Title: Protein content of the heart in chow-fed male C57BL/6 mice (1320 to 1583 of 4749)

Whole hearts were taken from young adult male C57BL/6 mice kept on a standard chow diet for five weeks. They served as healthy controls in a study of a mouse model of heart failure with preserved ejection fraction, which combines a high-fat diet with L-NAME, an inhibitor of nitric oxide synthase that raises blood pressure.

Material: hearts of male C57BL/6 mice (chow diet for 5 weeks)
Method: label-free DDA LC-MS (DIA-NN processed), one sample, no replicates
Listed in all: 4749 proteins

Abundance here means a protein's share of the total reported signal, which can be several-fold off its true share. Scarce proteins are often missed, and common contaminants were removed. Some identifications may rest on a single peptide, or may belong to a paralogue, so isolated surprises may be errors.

rank	symbol	abundance (ppm)
1320	Grb2	4.9
1321	Cd93	4.9
1322	Matr3	4.9
1323	Psmd7	4.8
1324	Fkbp2	4.8
1325	Cox20	4.8
1326	Itih2	4.8
1327	Ccdc124	4.8
1328	Serping1	4.8
1329	C5	4.8
1330	Psmb5	4.8
1331	Scrn2	4.8
1332	Palm	4.8
1333	Gsta3	4.8
1334	Psma6	4.8
1335	Erp29	4.7
1336	Rpl10l/Rpl10	4.7
1337	Pgrmc2	4.7
1338	Tmsb4x	4.7
1339	Mapre1	4.7
1340	Dctn1	4.7
1341	Rack1	4.7
1342	Rps15a	4.7
1343	Septin2	4.7
1344	Napg	4.6
1345	Abhd14b	4.6
1346	Rbmx/Rbmxl1	4.6
1347	Rps17	4.6
1348	Stx7	4.6
1349	Slc2a4	4.6
1350	Sh3kbp1	4.6
1351	Snx2	4.6
1352	Thop1	4.5
1353	Tnnc2/Calm2/Calm1/…	4.5
1354	Hspa1l	4.5
1355	Cmpk2	4.5
1356	Afdn	4.5
1357	Slc35e3	4.5
1358	Pfkp/Pfkl/Pfkm	4.5
1359	Arpc4	4.5
1360	Rbpms	4.5
1361	Memo1	4.5
1362	Itga6	4.5
1363	Stoml2	4.5
1364	Pygl	4.4
1365	S100a4	4.4
1366	Tppp	4.4
1367	Pin1	4.4
1368	Sacm1l	4.4
1369	Psmd13	4.4
1370	Grsf1	4.4
1371	Gnb2/Gnb1	4.4
1372	Parva	4.4
1373	Lamtor5	4.4
1374	Fmod	4.4
1375	Gmps	4.4
1376	Anp32e	4.3
1377	Flad1	4.3
1378	Psmd3	4.3
1379	Mrpl41	4.3
1380	Mtpn	4.3
1381	Cnn3	4.3
1382	Anpep	4.3
1383	Nt5c2	4.3
1384	Rab21	4.3
1385	Agrn	4.3
1386	Iba57	4.3
1387	Dysf	4.2
1388	Mmaa	4.2
1389	Hars1	4.2
1390	Sec23a	4.2
1391	Ap2m1	4.2
1392	Rpl22	4.2
1393	Kars1	4.2
1394	Psma4	4.2
1395	Svil	4.2
1396	Mapre2	4.2
1397	CEFIP	4.2
1398	Qars1	4.2
1399	Thy1	4.2
1400	Psmd5	4.1
1401	Pabpc1	4.1
1402	Pcyt1a	4.1
1403	B2m	4.1
1404	Ptpa	4.1
1405	Akap1	4.1
1406	Gpx3	4.1
1407	Aprt	4.1
1408	Iah1	4.1
1409	Dnaja4	4.1
1410	Set	4.1
1411	Macroh2a1	4.1
1412	Mfge8	4
1413	Aamdc	4
1414	Trim54	4
1415	Sod3	4
1416	Abracl	4
1417	Tardbp	4
1418	C8a	4
1419	Nenf	4
1420	Cygb	4
1421	Prph	4
1422	Thrsp	4
1423	H1-1	4
1424	Eps15l1	4
1425	Ctnnd1	3.9
1426	Prkacb/Prkaca	3.9
1427	Tmem143	3.9
1428	Eml2	3.9
1429	Lman1	3.9
1430	Col4a2	3.9
1431	Dbnl	3.9
1432	Acacb	3.9
1433	Hmbs	3.9
1434	Hnrnpf	3.9
1435	Ubqln1	3.9
1436	Sh3glb1	3.9
1437	Cars2	3.9
1438	Naprt	3.9
1439	Ndufaf7	3.9
1440	Psmd12	3.9
1441	Grn	3.9
1442	Hp1bp3	3.9
1443	Mfn1	3.8
1444	Ppp1cb	3.8
1445	Eif4a2	3.8
1446	Mycbp	3.8
1447	Cops3	3.8
1448	Trim63/Trim54	3.8
1449	Coa6	3.7
1450	Pfdn5	3.7
1451	Ctnna3	3.7
1452	Rars1	3.7
1453	Ryr1/Ryr2	3.7
1454	Abcd3	3.7
1455	Cops8	3.7
1456	Gstm6	3.7
1457	Ganab	3.7
1458	Lmcd1	3.7
1459	Snd1	3.7
1460	Gnb1	3.7
1461	Tpp1	3.7
1462	Sspn	3.7
1463	Denr	3.7
1464	Pgrmc1	3.7
1465	Pak2	3.7
1466	Ybx1	3.7
1467	Cuta	3.6
1468	Erp44	3.6
1469	Orm2/Orm1	3.6
1470	Cap2	3.6
1471	Ddx5	3.6
1472	Myh1/Myh8	3.6
1473	Myl6b/Myl6	3.6
1474	Pck1	3.6
1475	Plin2	3.6
1476	Kank3	3.6
1477	Hspa12b	3.6
1478	Mrps34	3.6
1479	Pfdn1	3.6
1480	Ighg2b	3.6
1481	Arpc3	3.6
1482	Trappc3	3.5
1483	Osbp	3.5
1484	Rpl19	3.5
1485	Fdxr	3.5
1486	Fbp2	3.5
1487	Agk	3.5
1488	C9	3.5
1489	Rpl13	3.5
1490	Aspn	3.5
1491	Mrpl46	3.4
1492	Apmap	3.4
1493	Mrpl37	3.4
1494	Pcbp2	3.4
1495	Azgp1	3.4
1496	Nyx	3.4
1497	Gadd45gip1	3.4
1498	Il1rap	3.4
1499	Eif3f	3.4
1500	Rbbp4/Rbbp7	3.4
1501	Picalm	3.3
1502	Ddx39b/Ddx39a	3.3
1503	G0s2	3.3
1504	Tmx4	3.3
1505	Cisd3	3.3
1506	Manf	3.3
1507	Eif4e	3.3
1508	Tbcb	3.3
1509	Ap2b1	3.3
1510	Nlrx1	3.3
1511	Rab6a	3.3
1512	Lyrm9	3.3
1513	Prxl2a	3.3
1514	Chchd4	3.3
1515	Arf4/Arf5/Arf1/…	3.3
1516	Uso1	3.3
1517	Ambp	3.3
1518	Myh10/Myh9	3.3
1519	Mettl8	3.3
1520	Sdhaf4	3.2
1521	Rpl13a	3.2
1522	Crk	3.2
1523	Mustn1	3.2
1524	Cab39	3.2
1525	Rida	3.2
1526	Hmox2	3.2
1527	Itgb6	3.2
1528	Capn1	3.2
1529	Hnrnpc	3.2
1530	Tmlhe	3.2
1531	Cd200	3.2
1532	Lrba	3.2
1533	Orm1	3.2
1534	Pycard	3.2
1535	Pitpna	3.2
1536	Lims1	3.2
1537	Acot7	3.2
1538	Copb1	3.2
1539	Ecsit	3.2
1540	Guk1	3.2
1541	Clic5	3.2
1542	Napa	3.2
1543	Usp15	3.1
1544	Add1	3.1
1545	Capg	3.1
1546	Pdpr	3.1
1547	Arl8a/Arl8b	3.1
1548	Eml1	3.1
1549	Col18a1	3.1
1550	Ghitm	3.1
1551	Pkia	3.1
1552	Psmb3	3.1
1553	Ppp3r1	3.1
1554	Galk1	3
1555	Serpina1c	3
1556	Dpp3	3
1557	Czib	3
1558	Akr1e2	3
1559	Rab2a	3
1560	Pvalb	3
1561	Ensa	3
1562	Tjp1	3
1563	Srsf2	3
1564	Rab11fip5	2.9
1565	Ppp1r14c	2.9
1566	Mrpl19	2.9
1567	Srsf7	2.9
1568	Atad3a	2.9
1569	Rpl14	2.9
1570	Ddost	2.9
1571	Abca2	2.9
1572	Nans	2.9
1573	Rab25/Rab11b/Rab11a	2.9
1574	Rab13/Rab10	2.9
1575	Map2k1	2.9
1576	Stard10	2.9
1577	Abtb1	2.9
1578	Aars1	2.9
1579	Mrpl50	2.9
1580	Fmo2	2.9
1581	Aldh7a1	2.8
1582	Dnajc8	2.8
1583	Hars2/Hars1	2.8